N-acetylglucosamine-6-phosphate deacetylase (AMDHD2) in Bos taurus

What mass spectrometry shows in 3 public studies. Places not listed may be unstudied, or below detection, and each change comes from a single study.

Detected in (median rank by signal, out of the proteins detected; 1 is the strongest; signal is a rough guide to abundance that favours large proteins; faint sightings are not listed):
submandibular gland  #900 of 3100 (1 study)
kidney  #2100 of 5200 (1 study)
granulosa cells  #2500 of 4100 (1 study)